**Monomethyl glutarate**

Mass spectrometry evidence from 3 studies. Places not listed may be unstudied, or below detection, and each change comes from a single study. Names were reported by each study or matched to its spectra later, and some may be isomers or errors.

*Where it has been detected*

- pancreas (Homo sapiens): 1 study
- blood serum (Homo sapiens): 1 study
- blood plasma (Homo sapiens): 1 study